Title: ATRN Uncharacterized protein, Gallus gallus [F1P2W2]

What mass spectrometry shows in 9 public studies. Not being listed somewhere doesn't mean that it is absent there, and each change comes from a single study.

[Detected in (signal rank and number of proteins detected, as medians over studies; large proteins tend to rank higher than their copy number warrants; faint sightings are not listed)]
blood plasma	#130 of 660 (1 study)
brain	#2700 of 6300 (1 study)
bursa of Fabricius (Gallus gallus with Reticuloendotheliosis virus)	#2800 of 5600 (1 study)
liver	#3500 of 5300 (1 study)
DT40 cells	#3900 of 6100 (1 study)

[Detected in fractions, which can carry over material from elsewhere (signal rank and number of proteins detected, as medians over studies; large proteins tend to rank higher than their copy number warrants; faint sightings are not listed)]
egg yolk, extracellular vesicles	#110 of 490 (1 study)

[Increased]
severe necrotic enteritis vs control, in blood plasma of broiler chickens: 1.6× (n=9)
day 6 vs day 1 of chondrogenic culture, in chondrogenic micromass cultures from chicken embryonic limb bud chondroprogenitor cells: 1.6× (n=3)

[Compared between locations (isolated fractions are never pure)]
migrasomes (collagen) vs cell body, in Gallus gallus embryo cells: 2.4× higher (n=3)
migrasomes (trypsin) vs cell body, in Gallus gallus embryo cells: 2.4× higher (n=2)